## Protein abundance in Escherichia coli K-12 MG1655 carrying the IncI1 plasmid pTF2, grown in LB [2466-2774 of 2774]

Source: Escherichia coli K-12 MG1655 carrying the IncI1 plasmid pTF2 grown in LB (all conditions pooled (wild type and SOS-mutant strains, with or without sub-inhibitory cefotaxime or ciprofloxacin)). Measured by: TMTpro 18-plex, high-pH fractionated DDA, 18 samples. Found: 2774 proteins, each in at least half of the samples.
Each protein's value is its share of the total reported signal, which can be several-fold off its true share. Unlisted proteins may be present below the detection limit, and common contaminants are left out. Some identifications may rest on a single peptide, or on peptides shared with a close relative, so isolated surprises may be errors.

- cvrA, putative K(+):H(+) antiporter — 18 ppm
- adiC, arginine:agmatine antiporter — 18 ppm
- ada, DNA-binding transcriptional dual regulator/DNA repair protein Ada — 18 ppm
- bioF, 8-amino-7-oxononanoate synthase — 18 ppm
- fsr, fosmidomycin efflux pump — 18 ppm
- pabA, aminodeoxychorismate synthase subunit 2 — 18 ppm
- recR, recombination mediator protein RecR — 18 ppm
- moaA, GTP 3',8'-cyclase — 18 ppm
- ascB, 6-phospho-beta-glucosidase AscB — 18 ppm
- ybbJ, NfeD-like family protein YbbJ — 18 ppm
- ybgE, PF09600 family protein YbgE — 18 ppm
- umuD, translesion error-prone DNA polymerase V autoproteolytic subunit — 18 ppm
- gsiC, glutathione ABC transporter membrane subunit GsiC — 17 ppm
- pdeC, c-di-GMP phosphodiesterase PdeC — 17 ppm
- bluR, DNA-binding transcriptional repressor BluR — 17 ppm
- ruvC, crossover junction endodeoxyribonuclease RuvC — 17 ppm
- yqeA, putative amino acid kinase YqeA — 17 ppm
- yihY, PF03631 family membrane protein YihY — 17 ppm
- proV, glycine betaine ABC transporter ATP binding subunit ProV — 17 ppm
- yicN, DUF1198 domain-containing protein YicN — 17 ppm
- yqgA, DUF554 domain-containing protein YqgA — 17 ppm
- ytfR, galactofuranose ABC transporter putative ATP binding subunit — 17 ppm
- ybaM, DUF2496 domain-containing protein YbaM — 17 ppm
- ypjD, cytochrome c assembly family protein — 17 ppm
- chpB, endoribonuclease toxin ChpB — 17 ppm
- zraP, signaling pathway modulator ZraP — 17 ppm
- eutK, putative structural protein, ethanolamine utilization microcompartment — 17 ppm
- traQ, conjugal transfer protein TraQ — 17 ppm
- agaS, putative galactosamine-6-phosphate deaminase/isomerase — 17 ppm
- sixA, phosphohistidine phosphatase SixA — 16 ppm
- ghxP, guanine/hypoxanthine transporter GhxP — 16 ppm
- vsr, DNA mismatch endonuclease Vsr — 16 ppm
- ygiQ, radical SAM superfamily protein YgiQ — 16 ppm
- cysA, sulfate/thiosulfate ABC transporter ATP binding subunit — 16 ppm
- pspC, phage shock protein C — 16 ppm
- ydcT, putative ABC transporter ATP-binding protein YdcT — 16 ppm
- ibpB, small heat shock protein IbpB — 16 ppm
- cueR, DNA-binding transcriptional dual regulator CueR — 16 ppm
- ariR, putative two-component system connector protein AriR — 16 ppm
- ymfE, uncharacterized protein YmfE — 16 ppm
- traV, IncI1-type conjugal transfer protein TraV — 16 ppm
- aat, leucyl/phenylalanyl-tRNA--protein transferase — 15 ppm
- ytfH, putative transcriptional regulator YtfH — 15 ppm
- recT, recombinase RecT — 15 ppm
- rtcB, RNA-splicing ligase — 15 ppm
- yojI, ABC transporter family protein/microcin J25 efflux protein — 15 ppm
- yecN, MAPEG family inner membrane protein YecN — 15 ppm
- bcsZ, endo-1,4-D-glucanase — 15 ppm
- ylcI, DUF3950 domain-containing protein YlcI — 15 ppm
- galP, galactose:H(+) symporter — 15 ppm
- hiuH, hydroxyisourate hydrolase/transthyretin-related protein — 15 ppm
- kefG, glutathione-regulated potassium-efflux system ancillary protein KefG — 15 ppm
- dppB, dipeptide ABC transporter membrane subunit DppB — 15 ppm
- pgrR, DNA-binding transcriptional repressor PgrR — 15 ppm
- ycgJ, PF05666 family protein YcgJ — 15 ppm
- nlpC, NlpC/P60 family lipoprotein NlpC — 15 ppm
- intF, putative phage integrase — 15 ppm
- lcl[2512], histidine phosphatase family protein — 14 ppm
- ydfI, putative oxidoreductase YdfI — 14 ppm
- glxK, glycerate 2-kinase 2 — 14 ppm
- ccmC, cytochrome c maturation protein C — 14 ppm
- yphG, DUF5107 domain-containing protein YphG — 14 ppm
- pqiA, intermembrane transport protein PqiA — 14 ppm
- ydiR, putative electron transfer flavoprotein subunit YdiR — 14 ppm
- sgcQ, putative nucleoside triphosphatase — 14 ppm
- mnaT, L-amino acid N-acyltransferase — 14 ppm
- sgcA, putative PTS enzyme IIA component SgcA — 14 ppm
- napB, periplasmic nitrate reductase cytochrome c550 protein — 14 ppm
- acpT, holo- — 14 ppm
- yifK, putative transporter YifK — 14 ppm
- nhaA, Na(+):H(+) antiporter NhaA — 14 ppm
- yhdV, lipoprotein YhdV — 14 ppm
- lpxK, tetraacyldisaccharide 4'-kinase — 14 ppm
- malG, maltose ABC transporter membrane subunit MalG — 14 ppm
- yciZ, UPF0509 family protein YciZ — 14 ppm
- sbmA, peptide antibiotic/peptide nucleic acid transporter — 14 ppm
- trbA, IncI1-type conjugal transfer protein TrbA — 14 ppm
- napG, ferredoxin-type protein NapG — 14 ppm
- lcl[2577], HlyD family efflux transporter periplasmic adaptor subunit — 14 ppm
- rnk, nucleoside diphosphate kinase regulator — 13 ppm
- yjiG, Gate family protein YjiG — 13 ppm
- ynfO, DUF3950 domain-containing protein YnfO — 13 ppm
- yhfG, DUF2559 domain-containing protein YhfG — 13 ppm
- tmcA, tRNA(Met) cytidine acetyltransferase — 13 ppm
- yejB, putative oligopeptide ABC transporter membrane subunit YejB — 13 ppm
- cheY, chemotaxis protein CheY — 13 ppm
- emrD, multidrug efflux pump EmrD — 13 ppm
- yedJ, putative HD superfamily phosphohydrolase YedJ — 13 ppm
- ypeB, PF12843 family protein YpeB — 13 ppm
- lpxH, UDP-2,3-diacylglucosamine diphosphatase — 13 ppm
- ybaP, TraB family protein YbaP — 13 ppm
- argO, L-arginine exporter — 13 ppm
- lcl[2647], helix-turn-helix transcriptional regulator — 13 ppm
- leuA, 2-isopropylmalate synthase — 13 ppm
- allB, allantoinase — 13 ppm
- yfbS, putative transporter YfbS — 13 ppm
- basS, sensor histidine kinase BasS — 13 ppm
- crcB, F(-) channel protein — 13 ppm
- nuoJ, NADH:quinone oxidoreductase subunit J — 12 ppm
- yehY, glycine betaine ABC transporter membrane subunit YehY — 12 ppm
- mcrC, Type IV methyl-directed restriction enzyme EcoKMcrBC subunit — 12 ppm
- allC, allantoate amidohydrolase — 12 ppm
- ybfE, ribbon-helix-helix domain-containing protein YbfE — 12 ppm
- sgcX, putative endoglucanase with Zn-dependent exopeptidase domain — 12 ppm
- gltK, glutamate/aspartate ABC transporter membrane subunit GltK — 12 ppm
- mepS, peptidoglycan endopeptidase/peptidoglycan L,D-carboxypeptidase — 12 ppm
- sieB, phage superinfection exclusion protein — 12 ppm
- lcl[2510], Y-family DNA polymerase — 12 ppm
- citF, citrate lyase alpha subunit — 12 ppm
- ybiO, moderate conductance mechanosensitive channel YbiO — 12 ppm
- ebgA, evolved beta-D-galactosidase subunit alpha — 12 ppm
- mdfA, multidrug efflux pump MdfA/Na(+):H(+) antiporter/K(+):H(+) antiporter — 12 ppm
- entH, proofreading thioesterase in enterobactin biosynthesis — 12 ppm
- sutR, DNA-binding transcriptional dual regulator SutR — 12 ppm
- tonB, Ton complex subunit TonB — 12 ppm
- hicB, antitoxin of the HicA-HicB toxin-antitoxin system/ DNA-binding transcriptional repressor HicB — 11 ppm
- yidF, uncharacterized protein YidF — 11 ppm
- ydjG, NADH-dependent methylglyoxal reductase — 11 ppm
- sulA, cell division inhibitor SulA — 11 ppm
- cheW, chemotaxis protein CheW — 11 ppm
- mtgA, peptidoglycan glycosyltransferase MtgA — 11 ppm
- lsrC, Autoinducer-2 ABC transporter membrane subunit LsrC — 11 ppm
- traR, IncI1-type conjugal transfer protein TraR — 11 ppm
- torT, periplasmic trimethylamine-N-oxide binding protein — 11 ppm
- ycfJ, PF05433 family protein YcfJ — 11 ppm
- yicL, putative transporter YicL — 11 ppm
- lysO, L-lysine/thialysine exporter — 10 ppm
- glgS, surface composition regulator — 10 ppm
- lcl[2573], shufflon system plasmid conjugative transfer pilus tip adhesin PilV — 10 ppm
- glpG, rhomboid protease GlpG — 10 ppm
- chbG, chitooligosaccharide monodeacetylase ChbG — 10 ppm
- ytjB, putative inner membrane protein Smp — 10 ppm
- pheP, phenylalanine:H(+) symporter PheP — 10 ppm
- arnA, fused UDP-4-amino-4-deoxy-L-arabinose formyltransferase/UDP-glucuronate dehydrogenase — 10 ppm
- hisP, lysine/arginine/ornithine ABC transporter/histidine ABC transporter, ATP binding subunit — 9.8 ppm
- higA, antitoxin/DNA-binding transcriptional repressor HigA — 9.8 ppm
- narU, nitrate/nitrite transporter NarU — 9.8 ppm
- zitB, Zn(2(+))/Cd(2(+))/Ni(2(+))/Cu(2(+)) exporter — 9.7 ppm
- yhiM, inner membrane protein YhiM — 9.6 ppm
- fepC, ferric enterobactin ABC transporter ATP binding subunit — 9.6 ppm
- ygaC, DUF2002 domain-containing protein YgaC — 9.6 ppm
- ybcM, putative DNA-binding transcriptional regulator — 9.6 ppm
- yddB, putative TonB-dependent receptor YddB — 9.5 ppm
- rluA, 23S rRNA pseudouridine(746) and tRNA pseudouridine(32) synthase — 9.5 ppm
- rclR, DNA-binding transcriptional activator RclR — 9.3 ppm
- soxR, DNA-binding transcriptional dual regulator SoxR — 9.3 ppm
- rayT, REP-associated tyrosine transposase — 9.2 ppm
- prmC, protein-(glutamine-N(5)) methyltransferase — 9.2 ppm
- elyC, envelope biogenesis factor — 9.1 ppm
- brnQ, branched chain amino acid transporter BrnQ — 9 ppm
- ubiT, anaerobic ubiquinone biosynthesis accessory factor UbiT — 9 ppm
- fhuE, ferric coprogen/ferric rhodotorulic acid outer membrane transporter — 8.9 ppm
- yeiB, DUF418 domain-containing protein YeiB — 8.9 ppm
- rpiB, allose-6-phosphate isomerase/ribose-5-phosphate isomerase B — 8.8 ppm
- fecD, ferric citrate ABC transporter membrane subunit FecD — 8.8 ppm
- dnaQ, DNA polymerase III subunit epsilon — 8.7 ppm
- yfaU, 2-keto-3-deoxy-L-rhamnonate aldolase — 8.6 ppm
- yneG, DUF4186 domain-containing protein YneG — 8.5 ppm
- nrfB, periplasmic nitrite reductase penta-heme c-type cytochrome — 8.5 ppm
- yjgH, RutC family protein YjgH — 8.4 ppm
- ycaL, periplasmic protease YcaL — 8.3 ppm
- phoA, alkaline phosphatase — 8.2 ppm
- efeB, heme-containing peroxidase/deferrochelatase — 8.2 ppm
- ytfK, stringent response modulator YtfK — 8.1 ppm
- ybiX, PKHD-type hydroxylase YbiX — 8.1 ppm
- chiA, endochitinase — 8 ppm
- yfcA, putative transporter YfcA — 7.9 ppm
- yoeB, ribosome-dependent mRNA interferase toxin YoeB — 7.8 ppm
- fucK, L-fuculokinase — 7.7 ppm
- phnP, 5-phospho-alpha-D-ribosyl 1,2-cyclic phosphate phosphodiesterase — 7.7 ppm
- kdpB, K(+) transporting P-type ATPase subunit KdpB — 7.7 ppm
- potG, putrescine ABC transporter ATP binding subunit — 7.6 ppm
- lcl[2209], F-type conjugative transfer protein TrbC — 7.6 ppm
- ycjN, putative ABC transporter periplasmic binding protein YcjN — 7.5 ppm
- yhhL, DUF1145 domain-containing protein YhhL — 7.5 ppm
- gudP, galactarate/D-glucarate transporter GudP — 7.4 ppm
- ygcE, putative sugar kinase YgcE — 7.3 ppm
- rsxD — 7.2 ppm
- cobC, putative adenosylcobalamin phosphatase/alpha-ribazole phosphatase — 7.2 ppm
- digH, divisome localized glycosyl hydrolase — 7.2 ppm
- yieE, putative phosphopantetheinyl transferase — 7.1 ppm
- yjjP, putative succinate exporter YjjP — 7.1 ppm
- prpR, DNA-binding transcriptional dual regulator PrpR — 7.1 ppm
- mcbR, DNA-binding transcriptional dual regulator McbR — 7.1 ppm
- yrbG, putative transport protein YrbG — 7 ppm
- livK, L-leucine/L-phenylalanine ABC transporter periplasmic binding protein — 7 ppm
- ycgX, DUF1398 domain-containing protein YcgX — 6.9 ppm
- lcl[2309], IS1380-like element ISEcp1 family transposase — 6.9 ppm
- lldP, lactate/glycolate:H(+) symporter LldP — 6.9 ppm
- alx, putative membrane-bound redox modulator Alx — 6.8 ppm
- hprR, DNA-binding transcriptional dual regulator HprR — 6.8 ppm
- bsmA, DUF1471 domain-containing putative lipoprotein BsmA — 6.8 ppm
- dpaA, peptidoglycan meso-diaminopimelic acid protein amidase A — 6.8 ppm
- yjhP, putative methyltransferase YjhP — 6.8 ppm
- pstA, phosphate ABC transporter membrane subunit PstA — 6.7 ppm
- yqjA, DedA family protein YqjA — 6.6 ppm
- hisQ, lysine/arginine/ornithine ABC transporter/histidine ABC transporter, membrane subunit HisQ — 6.5 ppm
- yhiD, inner membrane protein YhiD — 6.5 ppm
- nikC, Ni(2(+)) ABC transporter membrane subunit NikC — 6.5 ppm
- yiaO, 2,3-diketo-L-gulonate:Na(+) symporter - periplasmic binding protein — 6.5 ppm
- phoR, sensor histidine kinase PhoR — 6.4 ppm
- fhuB, iron(III) hydroxamate ABC transporter membrane subunit — 6.4 ppm
- kefB, K(+) : H(+) antiporter KefB — 6.3 ppm
- ybiI, zinc finger domain-containing protein YbiI — 6.2 ppm
- eutR, putative DNA-binding transcriptional regulator EutR — 6.2 ppm
- yeiH, PF03601 family inner membrane protein YeiH — 6.2 ppm
- arnC, undecaprenyl-phosphate 4-deoxy-4-formamido-L-arabinose transferase — 6.1 ppm
- glcA, glycolate/lactate:H(+) symporter GlcA — 6.1 ppm
- fumE, fumarase E — 6 ppm
- malI, DNA-binding transcriptional repressor MalI — 6 ppm
- intZ, putative phage integrase IntZ — 6 ppm
- rflP, anti-FlhDC factor RflP — 6 ppm
- yobB, putative carbon-nitrogen hydrolase family protein YobB — 6 ppm
- yagG, putative D-xylonate transporter YagG — 5.8 ppm
- mdtC, multidrug efflux pump RND permease subunit MdtC — 5.6 ppm
- mutH, DNA mismatch repair protein MutH — 5.6 ppm
- yfcC, putative transporter YfcC — 5.6 ppm
- malS, alpha-amylase — 5.6 ppm
- yqeF, putative acyltransferase — 5.5 ppm
- lplT, lysophospholipid transporter — 5.5 ppm
- yhaV, ribosome-dependent mRNA interferase toxin YhaV — 5.4 ppm
- hspQ, heat shock protein HspQ — 5.4 ppm
- yafQ, ribosome-dependent mRNA interferase toxin YafQ — 5.3 ppm
- chbF, monoacetylchitobiose-6-phosphate hydrolase — 5.3 ppm
- yihG, 1-acylglycerol-3-phosphate O-acyltransferase YihG — 5.3 ppm
- tfaE, putative tail fiber assembly protein TfaE — 5.2 ppm
- yphC, putative zinc-binding dehydrogenase YphC — 5.2 ppm
- yidZ, DNA-binding transcriptional dual regulator YidZ — 5.1 ppm
- yegV, putative sugar kinase YegV — 5 ppm
- gfcE, putative exopolysaccharide export lipoprotein GfcE — 5 ppm
- yggT, uncharacterized protein YggT — 4.9 ppm
- yihS, sulfoquinovose isomerase — 4.9 ppm
- rtcR, DNA-binding transcriptional activator RtcR — 4.9 ppm
- yjiK, PF06977 family protein YjiK — 4.8 ppm
- yjeJ, protein YjeJ — 4.8 ppm
- arnD, putative 4-deoxy-4-formamido-L-arabinose-phosphoundecaprenol deformylase ArnD — 4.8 ppm
- puuD, gamma-glutamyl-gamma-aminobutyrate hydrolase — 4.8 ppm
- priB, primosomal replication protein N — 4.8 ppm
- endA, DNA-specific endonuclease I — 4.7 ppm
- yafN, antitoxin YafN — 4.6 ppm
- yjcH, DUF485 domain-containing inner membrane protein YjcH — 4.6 ppm
- ybiA, N-glycosidase YbiA — 4.6 ppm
- bcsC, cellulose synthase outer membrane channel — 4.5 ppm
- marC, inner membrane protein MarC — 4.5 ppm
- ampG, muropeptide:H(+) symporter — 4.5 ppm
- yciW, putative peroxidase YciW — 4.4 ppm
- scpB, methylmalonyl-CoA decarboxylase — 4.4 ppm
- hypC, hydrogenase maturation factor HypC — 4.4 ppm
- frlC, fructoselysine 3-epimerase — 4.4 ppm
- livF, branched chain amino acid/phenylalanine ABC transporter ATP binding subunit LivF — 4.3 ppm
- yohK, putative 3-hydroxypropanoate export protein YohK — 4.3 ppm
- mqo, malate:quinone oxidoreductase — 4.2 ppm
- prpD, 2-methylcitrate dehydratase — 4.2 ppm
- yfbM, DUF1877 domain-containing protein YfbM — 4.2 ppm
- nmpC, putative outer membrane porin NmpC — 4.1 ppm
- ynjA, AhpD-like domain-containing protein YnjA — 4 ppm
- yjhH, putative 2-dehydro-3-deoxy-D-pentonate aldolase — 3.9 ppm
- yejE, putative oligopeptide ABC transporter membrane subunit YejE — 3.9 ppm
- mglC, D-galactose/methyl-galactoside ABC transporter membrane subunit — 3.8 ppm
- hycE, formate hydrogenlyase subunit HycE — 3.7 ppm
- paoC, aldehyde dehydrogenase: molybdenum cofactor-binding subunit — 3.6 ppm
- trhO, tRNA U34 hydroxylase TrhO — 3.6 ppm
- ycaK, putative oxidoreductase YcaK — 3.6 ppm
- lgoR, putative DNA-binding transcriptional regulator LgoR — 3.6 ppm
- fryA, putative PTS multiphosphoryl transfer protein FryA — 3.6 ppm
- ydhL, DUF1289 domain-containing protein YdhL — 3.5 ppm
- ycfL, DUF1425 domain-containing protein YcfL — 3.5 ppm
- citE, citrate lyase beta subunit — 3.4 ppm
- pnuC, nicotinamide riboside transporter — 3.3 ppm
- torS, sensor histidine kinase TorS — 3.2 ppm
- betI, DNA-binding transcriptional repressor BetI — 3.2 ppm
- thpR, RNA 2',3'-cyclic phosphodiesterase — 3.1 ppm
- tatC, twin arginine protein translocation system - TatC protein — 3.1 ppm
- nhoA, arylamine N-acetyltransferase — 3 ppm
- yqeC, uncharacterized protein YqeC — 3 ppm
- intA, integrase IntA — 2.9 ppm
- menA, 1,4-dihydroxy-2-naphthoate octaprenyltransferase — 2.9 ppm
- ygjP, putative metal-dependent hydrolase — 2.9 ppm
- sapB, putrescine ABC exporter membrane subunit SapB — 2.9 ppm
- ydiQ, putative electron transfer flavoprotein subunit YdiQ — 2.9 ppm
- rspA, mandelate racemase/muconate lactonizing enzyme family protein RspA — 2.8 ppm
- cheZ, chemotaxis protein CheZ — 2.8 ppm
- glnK, nitrogen regulatory protein PII-2 — 2.8 ppm
- nadB, L-aspartate oxidase — 2.7 ppm
- fliA, RNA polymerase sigma factor FliA — 2.7 ppm
- hcxA, hydroxycarboxylate dehydrogenase A — 2.6 ppm
- punR, DNA-binding transcriptional activator PunR — 2.6 ppm
- nrdF, ribonucleoside-diphosphate reductase 2 subunit beta — 2.5 ppm
- apaG, DUF525 domain-containing protein ApaG — 2.5 ppm
- cobU, cobinamide-P guanylyltransferase/cobinamide kinase — 2.4 ppm
- lcl[2478], hypothetical protein — 2.4 ppm
- insC1, IS2 element protein InsA — 2.4 ppm
- nupG, nucleoside:H(+) symporter NupG — 2.3 ppm
- xapA, xanthosine phosphorylase — 2.2 ppm
- aaeB, aromatic carboxylic acid efflux pump subunit AaeB — 2.2 ppm
- fucA, L-fuculose-phosphate aldolase — 2 ppm
- yphB, putative aldose 1-epimerase YphB — 2 ppm
- sgbH, 3-keto-L-gulonate-6-phosphate decarboxylase SgbH — 1.9 ppm
- yjjG, pyrimidine 5'-nucleotidase YjjG — 1.8 ppm
- cynS, cyanase — 1.7 ppm
- fliN, flagellar motor switch protein FliN — 1.4 ppm
- yheU, PF06794 family protein YheU — 1.3 ppm
- tqsA, autoinducer 2 exporter — 1.3 ppm
- cdsA, CDP-diglyceride synthetase — 1.3 ppm
- metR, DNA-binding transcriptional dual regulator MetR — 1.3 ppm
- yeeY, putative DNA-binding transcriptional regulator YeeY — 1.3 ppm
- bluF, blue light- and temperature-regulated antirepressor BluF — 1.2 ppm
- araG, arabinose ABC transporter ATP binding subunit — 0.89 ppm
- prpB, 2-methylisocitrate lyase — 0.81 ppm